# BET2, Geranylgeranyl transferase type-2 subunit beta in Saccharomyces cerevisiae

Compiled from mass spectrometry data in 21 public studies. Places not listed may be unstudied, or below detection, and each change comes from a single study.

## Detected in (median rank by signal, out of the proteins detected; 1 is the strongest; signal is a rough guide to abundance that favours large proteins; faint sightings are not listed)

cultured cells  rank 2300 of 3800 (19 studies, middle half 2000 to 2600)

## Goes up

wild-type Saccharomyces cerevisiae cells grown in SCD medium | tunicamycin (4 h) vs untreated | 1.8-fold (n=4)
Saccharomyces cerevisiae cells | 42 °C for 60 min vs 25 °C, Hsf1-depleted Msn2/4-deleted cells | quantified only in Mutant pellet 42C (n=3)
clarified lysate of Saccharomyces cerevisiae BY4742 cells from log-phase culture | desiccated and rehydrated soluble fraction vs total lysate | 1.5-fold (n=3)